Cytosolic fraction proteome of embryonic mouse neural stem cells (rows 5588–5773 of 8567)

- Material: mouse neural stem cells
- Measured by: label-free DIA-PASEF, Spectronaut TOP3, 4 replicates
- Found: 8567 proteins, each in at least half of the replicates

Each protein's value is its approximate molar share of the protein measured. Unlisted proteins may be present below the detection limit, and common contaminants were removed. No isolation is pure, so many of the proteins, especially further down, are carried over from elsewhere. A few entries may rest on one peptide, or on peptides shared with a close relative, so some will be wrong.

WAS/WASL-interacting protein family member 1 (Wipf1) [Q8K1I7]: 12 ppm, known location: cytoplasmic vesicle and cytoplasm; Mitochondrial potassium channel ATP-binding subunit (Abcb8) [Q9CXJ4]: 12 ppm, known location: mitochondrion; Dystrophin (Dmd) [P11531]: 12 ppm, known location: cell membrane and sarcolemma; Volume-regulated anion channel subunit LRRC8A (Lrrc8a) [Q80WG5]: 12 ppm, known location: cell membrane and lysosome; Synaptonemal complex protein 2 (Sycp2) [Q9CUU3]: 12 ppm, known location: nucleus and chromosome; Sodium-dependent phosphate transporter 2 (Slc20a2) [Q80UP8]: 12 ppm, known location: cell membrane and apical cell membrane; ADP-ribosylation factor-like protein 5B (Arl5b) [Q9D4P0]: 12 ppm; Eukaryotic elongation factor 2 kinase (Eef2k) [O08796]: 12 ppm; rRNA N(6)-adenosine-methyltransferase ZCCHC4 (Zcchc4) [Q8BKW4]: 12 ppm, known location: cytoplasm and nucleus; Complex I assembly factor TIMMDC1, mitochondrial (Timmdc1) [Q8BUY5]: 12 ppm, known location: mitochondrion; Signal transducer and activator of transcription 4 (Stat4) [P42228]: 12 ppm, known location: cytoplasm and nucleus; BCL2/adenovirus E1B 19 kDa protein-interacting protein 2 (Bnip2) [O54940]: 12 ppm, known location: cytoplasm and perinuclear region; Thioredoxin, mitochondrial (Txn2) [P97493]: 12 ppm, known location: mitochondrion; Retinoblastoma-associated protein (Rb1) [P13405]: 12 ppm, known location: nucleus and cytoplasm; Clavesin-1 (Clvs1) [Q9D4C9]: 12 ppm, known location: Golgi and early endosome membrane.
Inositol 1,4,5-trisphosphate-gated calcium channel ITPR1 (Itpr1) [P11881]: 12 ppm, known location: endoplasmic reticulum and cytoplasmic vesicle; Serine/threonine-protein kinase tousled-like 1 (Tlk1) [Q8C0V0]: 12 ppm, known location: nucleus; AP-5 complex subunit mu-1 (Ap5m1) [Q8BJ63]: 12 ppm, known location: cytoplasm and cytosol; Adenylosuccinate synthetase isozyme 1 (Adss1) [P28650]: 12 ppm, known location: cytoplasm and membrane; Ribosomal protein S6 kinase alpha-5 (Rps6ka5) [Q8C050]: 12 ppm, known location: nucleus; Lysosomal alpha-mannosidase (Man2b1) [O09159]: 12 ppm, known location: lysosome; Carboxypeptidase D (Cpd) [O89001]: 12 ppm, known location: cell membrane; ER membrane protein complex subunit 1 (Emc1) [Q8C7X2]: 12 ppm, known location: endoplasmic reticulum; Serine/threonine-protein phosphatase 2A regulatory subunit B'' subunit gamma (Ppp2r3c) [Q9JK24]: 12 ppm, known location: nucleus and cytoplasm; DCN1-like protein 2 (Dcun1d2) [Q8BZJ7]: 12 ppm, known location: cytoplasm and nucleus; Proline and serine-rich protein 3 (Proser3) [Q7TSA6]: 12 ppm, seen in 3 of 4, known location: cytoplasm and cytoskeleton; Histone-lysine N-methyltransferase EHMT1 (Ehmt1) [Q5DW34]: 12 ppm, known location: nucleus and chromosome; Rabenosyn-5 (Rbsn) [Q80Y56]: 12 ppm, known location: cell membrane and early endosome membrane; TBC1 domain family member 9B (Tbc1d9b) [Q5SVR0]: 12 ppm, known location: membrane; Dual specificity protein kinase TTK (Ttk) [P35761]: 12 ppm.
H(+)/Cl(-) exchange transporter 6 (Clcn6) [O35454]: 12 ppm, known location: late endosome membrane; Ubiquinol-cytochrome-c reductase complex assembly factor 3 (Uqcc3) [Q8K2T4]: 12 ppm, known location: mitochondrion; Nuclear receptor-binding factor 2 (Nrbf2) [Q8VCQ3]: 12 ppm, known location: nucleus and cytoplasm; Abnormal spindle-like microcephaly-associated protein homolog (Aspm) [Q8CJ27]: 12 ppm, known location: cytoplasm and cytoskeleton; Regulator of microtubule dynamics protein 1 (Rmdn1) [Q9DCV4]: 12 ppm, known location: cytoplasm and cytoskeleton; E3 ubiquitin-protein ligase NRDP1 (Rnf41) [Q8BH75]: 12 ppm; Syntaxin-18 (Stx18) [Q8VDS8]: 12 ppm, known location: endoplasmic reticulum and Golgi; Activating signal cointegrator 1 (Trip4) [Q9QXN3]: 12 ppm, known location: nucleus and cytoplasm; Band 4.1-like protein 1 (Epb41l1) [Q9Z2H5]: 12 ppm, known location: cytoplasm and cytoskeleton; Exocyst complex component 6 (Exoc6) [Q8R313]: 12 ppm, known location: cytoplasm and perinuclear region; Protein strawberry notch homolog 2 (Sbno2) [Q7TNB8]: 12 ppm; Sodium-dependent neutral amino acid transporter B(0)AT2 (Slc6a15) [Q8BG16]: 12 ppm, known location: membrane; Tetratricopeptide repeat protein 14 (Ttc14) [Q9CSP9]: 12 ppm; Heparan-sulfate 6-O-sulfotransferase 2 (Hs6st2) [Q80UW0]: 12 ppm, known location: membrane; Dual specificity tyrosine-phosphorylation-regulated kinase 1B (Dyrk1b) [Q9Z188]: 12 ppm, known location: nucleus and nucleolus.
N(6)-adenine-specific methyltransferase METTL4 (Mettl4) [Q3U034]: 12 ppm, known location: nucleus; Spindle assembly abnormal protein 6 homolog (Sass6) [Q80UK7]: 12 ppm, known location: cytoplasm and cytoskeleton; Flotillin-1 (Flot1) [O08917]: 12 ppm, known location: cell membrane and endosome; Mitochondrial translation release factor in rescue (Mtrfr) [Q80VP5]: 12 ppm, known location: mitochondrion; DNA replication factor Cdt1 (Cdt1) [Q8R4E9]: 12 ppm, known location: nucleus and chromosome; Inhibitor of growth protein 1 (Ing1) [Q9QXV3]: 12 ppm, known location: nucleus; Ceramide synthase 2 (Cers2) [Q924Z4]: 12 ppm, known location: endoplasmic reticulum; LisH domain-containing protein ARMC9 (Armc9) [Q9D2I5]: 12 ppm, known location: cytoplasm and cytoskeleton; Up-regulator of cell proliferation (Urgcp) [Q5NCI0]: 12 ppm, known location: cytoplasm and nucleus; Heat shock 70 kDa protein 1B (Hspa1b) [P17879]: 12 ppm, known location: cytoplasm and cytoskeleton; Guided entry of tail-anchored proteins factor 1 (Get1) [Q8K0D7]: 12 ppm, known location: endoplasmic reticulum; Cellular tumor antigen p53 (Tp53) [P02340]: 12 ppm, known location: cytoplasm and nucleus; Signal transducer and activator of transcription 2 (Stat2) [Q9WVL2]: 12 ppm, known location: cytoplasm and nucleus; SLAIN motif-containing protein 1 (Slain1) [Q68FF7]: 12 ppm, known location: cytoplasm and cytoskeleton; Uncharacterized protein C4orf54 homolog (E0CYV9): 12 ppm, seen in 3 of 4.
BCL11 transcription factor A (Bcl11a) [Q9QYE3]: 12 ppm, known location: cytoplasm and nucleus; TBC1 domain family member 2B (Tbc1d2b) [Q3U0J8]: 12 ppm, known location: early endosome; Kelch repeat and BTB domain-containing protein 8 (Kbtbd8) [Q3UQV5]: 12 ppm, known location: cytoplasm and cytoskeleton; NFX1-type zinc finger-containing protein 1 (Znfx1) [Q8R151]: 12 ppm, known location: mitochondrion and cytoplasm; Tripartite motif-containing protein 26 (Trim26) [Q99PN3]: 12 ppm, known location: cytoplasm and nucleus; Ribonuclease kappa (Rnasek) [Q8K3C0]: 12 ppm, seen in 2 of 4, known location: endomembrane system and cytoplasmic vesicle; WD repeat-containing protein 20 (Wdr20) [Q9D5R2]: 12 ppm, known location: cytoplasm and nucleus; Asparagine synthetase domain-containing protein 1 (Asnsd1) [Q8BFS9]: 12 ppm; Proton-coupled zinc antiporter SLC30A9, mitochondrial (Slc30a9) [Q5IRJ6]: 12 ppm, known location: mitochondrion and nucleus; Ankyrin repeat domain-containing protein 49 (Ankrd49) [Q8VE42]: 12 ppm, known location: nucleus; Oligophrenin-1 (Ophn1) [Q99J31]: 12 ppm, known location: postsynapse and presynapse; OX-2 membrane glycoprotein (Cd200) [O54901]: 12 ppm, known location: cell membrane; Proline dehydrogenase 1, mitochondrial (Prodh) [Q9WU79]: 12 ppm, known location: mitochondrion; Sodium/potassium-transporting ATPase subunit alpha-3 (Atp1a3) [Q6PIC6]: 12 ppm, known location: cell membrane; Protein wntless homolog (Wls) [Q6DID7]: 12 ppm, known location: Golgi and cytoplasmic vesicle membrane.
Highly divergent homeobox (Hdx) [Q14B70]: 12 ppm, known location: nucleus; Phospholipid phosphatase-related protein type 1 (Plppr1) [Q8BFZ2]: 12 ppm, known location: cell membrane and cell projection; YEATS domain-containing protein 4 (Yeats4) [Q9CR11]: 12 ppm, known location: nucleus; Merlin (Nf2) [P46662]: 12 ppm, known location: cell membrane and cell projection; Transmembrane protein 19 (Tmem19) [Q91W52]: 12 ppm, known location: membrane; Coiled-coil domain-containing protein 90B, mitochondrial (Ccdc90b) [Q8C3X2]: 12 ppm, known location: mitochondrion; CDGSH iron-sulfur domain-containing protein 3, mitochondrial (Cisd3) [B1AR13]: 12 ppm, known location: mitochondrion; Coiled-coil and C2 domain-containing protein 1B (Cc2d1b) [Q8BRN9]: 12 ppm, known location: nucleus; Putative lipid scramblase CLPTM1 (Clptm1) [Q8VBZ3]: 12 ppm, known location: membrane; Dual specificity protein phosphatase 3 (Dusp3) [Q9D7X3]: 12 ppm, known location: nucleus and cytoplasm; Complex I intermediate-associated protein 30, mitochondrial (Ndufaf1) [Q9CWX2]: 12 ppm, known location: mitochondrion; Calcium-dependent secretion activator 2 (Cadps2) [Q8BYR5]: 12 ppm, seen in 3 of 4, known location: cytoplasmic vesicle membrane and synapse; E3 ubiquitin-protein ligase RNF216 (Rnf216) [P58283]: 12 ppm, known location: cytoplasm and cytoplasmic vesicle; 5'-AMP-activated protein kinase subunit beta-2 (Prkab2) [Q6PAM0]: 12 ppm; Zinc finger protein 346 (Znf346) [Q9R0B7]: 12 ppm, known location: nucleus and nucleolus.
Trafficking protein particle complex subunit 10 (Trappc10) [Q3TLI0]: 12 ppm, known location: Golgi; Golgin subfamily A member 5 (Golga5) [Q9QYE6]: 12 ppm, known location: Golgi; Mothers against decapentaplegic homolog 1 (Smad1) [P70340]: 12 ppm, known location: cytoplasm and nucleus; Centrosomal P4.1-associated protein (Cpap) [Q569L8]: 12 ppm, known location: cytoplasm and cytoskeleton; Ras GTPase-activating protein 2 (Rasa2) [P58069]: 12 ppm, known location: cell membrane; Y+L amino acid transporter 2 (Slc7a6) [Q8BGK6]: 12 ppm, known location: cell membrane; Protein GOLM2 (Golm2) [Q6P2L7]: 12 ppm, known location: membrane; Excitatory amino acid transporter 1 (Slc1a3) [P56564]: 12 ppm, known location: cell membrane; Tyrosine-protein kinase ABL1 (Abl1) [P00520]: 12 ppm, known location: cytoplasm and cytoskeleton; Citramalyl-CoA lyase, mitochondrial (Clybl) [Q8R4N0]: 12 ppm, known location: mitochondrion; Delta(3,5)-Delta(2,4)-dienoyl-CoA isomerase, mitochondrial (Ech1) [O35459]: 12 ppm, known location: mitochondrion and peroxisome; Inhibitor of growth protein 4 (Ing4) [Q8C0D7]: 12 ppm, known location: nucleus; F-box/LRR-repeat protein 16 (Fbxl16) [A2RT62]: 12 ppm; Zinc finger protein 511 (Znf511) [Q6P0X2]: 12 ppm, known location: nucleus; Cohesin subunit SA-2 (Stag2) [O35638]: 12 ppm, known location: nucleus and chromosome.
2-methoxy-6-polyprenyl-1,4-benzoquinol methylase, mitochondrial (Coq5) [Q9CXI0]: 12 ppm, known location: mitochondrion; Zinc finger protein 746 (Znf746) [Q3U133]: 12 ppm, seen in 3 of 4, known location: cytoplasm and nucleus; Seizure protein 6 (Sez6) [Q7TSK2]: 12 ppm, known location: cell membrane and cell projection; Meiotic nuclear division protein 1 homolog (Mnd1) [Q8K396]: 12 ppm, known location: nucleus; Protein Wiz (Wiz) [O88286]: 12 ppm, known location: nucleus; Tetraspanin-14 (Tspan14) [Q8QZY6]: 12 ppm, known location: cell membrane; NADH-ubiquinone oxidoreductase chain 5 (Mtnd5) [P03921]: 12 ppm, known location: mitochondrion; Pleckstrin homology domain-containing family O member 1 (Plekho1) [Q9JIY0]: 12 ppm, known location: cell membrane and nucleus; Cap-specific mRNA (nucleoside-2'-O-)-methyltransferase 2 (Cmtr2) [Q8BWQ4]: 12 ppm, known location: nucleus and cytoplasm; Cyclin-L1 (Ccnl1) [Q52KE7]: 12 ppm, known location: nucleus and nucleoplasm; RING finger protein 141 (Rnf141) [Q99MB7]: 12 ppm, known location: membrane; C-Maf-inducing protein (Cmip) [Q9D486]: 12 ppm, known location: nucleus and cytoplasm; CDAN1-interacting nuclease 1 (Cdin1) [Q3U4G0]: 12 ppm, known location: nucleus and cytoplasm; Metal transporter CNNM3 (Cnnm3) [Q32NY4]: 12 ppm, known location: cell membrane; Transcriptional repressor p66-beta (Gatad2b) [Q8VHR5]: 12 ppm, known location: nucleus and chromosome.
Transcription initiation factor TFIID subunit 1 (Taf1) [Q80UV9]: 12 ppm, known location: nucleus; DnaJ homolog subfamily C member 27 (Dnajc27) [Q8CFP6]: 12 ppm, known location: nucleus; Low-density lipoprotein receptor-related protein 1B (Lrp1b) [Q9JI18]: 12 ppm, known location: membrane; Electron transfer flavoprotein-ubiquinone oxidoreductase, mitochondrial (Etfdh) [Q921G7]: 12 ppm, known location: mitochondrion; Calpain-1 catalytic subunit (Capn1) [O35350]: 12 ppm, known location: cytoplasm and cell membrane; RNA-binding region-containing protein 3 (Rnpc3) [Q3UZ01]: 12 ppm, known location: nucleus; NADH dehydrogenase [ubiquinone] 1 alpha subcomplex assembly factor 3 (Ndufaf3) [Q9JKL4]: 12 ppm, known location: nucleus and mitochondrion; Zinc finger protein 618 (Znf618) [Q80YY7]: 12 ppm, known location: nucleus and chromosome; Transcription initiation factor TFIID subunit 8 (Taf8) [Q9EQH4]: 12 ppm, known location: nucleus and cytoplasm; Multifunctional procollagen lysine hydroxylase and glycosyltransferase LH3 (Plod3) [Q9R0E1]: 12 ppm, known location: rough endoplasmic reticulum and endoplasmic reticulum; Peroxidasin homolog (Pxdn) [Q3UQ28]: 12 ppm, known location: secreted and extracellular space; ER membrane protein complex subunit 6 (Emc6) [Q9CQW0]: 12 ppm, known location: endoplasmic reticulum; cAMP and cAMP-inhibited cGMP 3',5'-cyclic phosphodiesterase 10A (Pde10a) [Q8CA95]: 12 ppm, known location: cytoplasm and cytosol; Protein Shroom3 (Shroom3) [Q9QXN0]: 12 ppm, known location: cell junction and adherens junction; Heparan sulfate 2-O-sulfotransferase 1 (Hs2st1) [Q8R3H7]: 11 ppm, known location: Golgi.
Fibroblast growth factor 13 (Fgf13) [P70377]: 11 ppm, known location: cell projection and filopodium; GDNF family receptor alpha-1 (Gfra1) [P97785]: 11 ppm, known location: cell membrane and Golgi; Endonuclease 8-like 3 (Neil3) [Q8K203]: 11 ppm, known location: nucleus and chromosome; Protein arginine methyltransferase NDUFAF7, mitochondrial (Ndufaf7) [Q9CWG8]: 11 ppm, known location: mitochondrion; Alpha-1,6-mannosylglycoprotein 6-beta-N-acetylglucosaminyltransferase B (Mgat5b) [Q765H6]: 11 ppm, seen in 2 of 4, known location: Golgi; Mitotic checkpoint serine/threonine-protein kinase BUB1 (Bub1) [O08901]: 11 ppm, known location: nucleus and chromosome; N-alpha-acetyltransferase 38, NatC auxiliary subunit (Naa38) [Q9D2U5]: 11 ppm, known location: cytoplasm and nucleus; Multiple inositol polyphosphate phosphatase 1 (Minpp1) [Q9Z2L6]: 11 ppm, known location: endoplasmic reticulum and secreted; Thrombospondin-1 (Thbs1) [P35441]: 11 ppm, known location: secreted and cell surface; Transcriptional repressor CTCF (Ctcf) [Q61164]: 11 ppm, known location: nucleus and nucleoplasm; Protein N-terminal glutamine amidohydrolase (Ntaq1) [Q80WB5]: 11 ppm, known location: cytoplasm and cytosol; Ankyrin repeat domain-containing protein 13B (Ankrd13b) [Q5F259]: 11 ppm, known location: cell membrane and late endosome; E3 ubiquitin-protein ligase LRSAM1 (Lrsam1) [Q80ZI6]: 11 ppm, known location: cytoplasm; Ubiquitin carboxyl-terminal hydrolase 48 (Usp48) [Q3V0C5]: 11 ppm, known location: cytoplasm and nucleus; Small ribosomal subunit protein uS12m (Mrps12) [O35680]: 11 ppm, known location: mitochondrion.
Tyrosine-protein phosphatase non-receptor type 21 (Ptpn21) [Q62136]: 11 ppm, known location: cytoplasm and cytoskeleton; Golgin subfamily A member 1 (Golga1) [Q9CW79]: 11 ppm, known location: Golgi and cytoplasmic vesicle; Serine/threonine-protein kinase 26 (Stk26) [Q99JT2]: 11 ppm, known location: cytoplasm and Golgi; EEF1A lysine methyltransferase 4 (Eef1akmt4) [P0DPE0]: 11 ppm, seen in 3 of 4; UBX domain-containing protein 2A (Ubxn2a) [Q99KJ0]: 11 ppm, known location: Golgi and endoplasmic reticulum; Zinc finger protein 131 (Znf131) [Q8K3J5]: 11 ppm, known location: nucleus; Glia-derived nexin (Serpine2) [Q07235]: 11 ppm, known location: secreted and extracellular space; Roquin-2 (Rc3h2) [P0C090]: 11 ppm, known location: cytoplasm and p-body; Tonsoku-like protein (Tonsl) [Q6NZL6]: 11 ppm, known location: nucleus and chromosome; Protein shisa-2 homolog (Shisa2) [Q8QZV2]: 11 ppm, known location: endoplasmic reticulum; Proline and serine-rich protein 1 (Proser1) [Q5PRE5]: 11 ppm; Dimethyladenosine transferase 1, mitochondrial (Tfb1m) [Q8JZM0]: 11 ppm, known location: mitochondrion; Protein Aster-A (Gramd1a) [Q8VEF1]: 11 ppm, known location: endoplasmic reticulum and cell membrane; Syntaxin-1B (Stx1b) [P61264]: 11 ppm, known location: membrane; BBSome complex member BBS4 (Bbs4) [Q8C1Z7]: 11 ppm, known location: cytoplasm and cytoskeleton.
SR-related and CTD-associated factor 4 (Scaf4) [Q7TSH6]: 11 ppm, known location: nucleus; Mitochondrial antiviral-signaling protein (Mavs) [Q8VCF0]: 11 ppm, known location: mitochondrion and peroxisome; Ephrin type-A receptor 7 (Epha7) [Q61772]: 11 ppm, known location: cell membrane; Receptor expression-enhancing protein 2 (Reep2) [Q8VCD6]: 11 ppm, known location: membrane; MAP/microtubule affinity-regulating kinase 4 (Mark4) [Q8CIP4]: 11 ppm, known location: cytoplasm and cytoskeleton; Thioredoxin reductase 3 (Txnrd3) [Q99MD6]: 11 ppm, known location: cytoplasm and nucleus; Ras-related protein Rab-33B (Rab33b) [O35963]: 11 ppm, known location: Golgi and preautophagosomal structure membrane; SH3 domain-binding protein 5 (Sh3bp5) [Q9Z131]: 11 ppm, known location: cytoplasmic vesicle membrane and mitochondrion; 40-kDa huntingtin-associated protein (F8a1) [Q00558]: 11 ppm, known location: cytoplasm and nucleus; T-cell immunomodulatory protein (Itfg1) [Q99KW9]: 11 ppm, known location: secreted and membrane; Retrotransposon-derived protein PEG10 (Peg10) [Q7TN75]: 11 ppm, known location: extracellular vesicle membrane and cytoplasm; V-type proton ATPase 116 kDa subunit a 2 (Atp6v0a2) [P15920]: 11 ppm, known location: cell membrane and endosome membrane; Syntaxin-5 (Stx5) [Q8K1E0]: 11 ppm, known location: endoplasmic reticulum and Golgi; Homer protein homolog 2 (Homer2) [Q9QWW1]: 11 ppm, known location: cytoplasm and cell membrane; Transcriptional repressor p66 alpha (Gatad2a) [Q8CHY6]: 11 ppm, known location: nucleus and chromosome.
Lysine-specific demethylase 4B (Kdm4b) [Q91VY5]: 11 ppm, known location: nucleus; Pogo transposable element with ZNF domain (Pogz) [Q8BZH4]: 11 ppm, known location: nucleus and chromosome; Branched-chain-amino-acid aminotransferase, mitochondrial (Bcat2) [O35855]: 11 ppm, known location: mitochondrion; Melanoma-associated antigen E1 (Magee1) [Q6PCZ4]: 11 ppm, known location: cytoplasm and perinuclear region; Sorting nexin-33 (Snx33) [Q4VAA7]: 11 ppm, known location: cytoplasm and cytosol; CKLF-like MARVEL transmembrane domain-containing protein 4 (Cmtm4) [Q8CJ61]: 11 ppm, known location: membrane.